Globin domain-containing protein (GSONMT00008810001), Oncorhynchus mykiss

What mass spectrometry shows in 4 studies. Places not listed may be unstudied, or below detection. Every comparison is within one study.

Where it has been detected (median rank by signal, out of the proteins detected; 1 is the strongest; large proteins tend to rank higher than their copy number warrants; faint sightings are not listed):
  brain: no. 200 of 1400 (1 study)
  blood plasma: no. 110 of 380 (2 studies, 63 to 160)
  posterior intestinal mucosa (Oncorhynchus mykiss with Yersinia ruckeri): no. 470 of 1700 (1 study)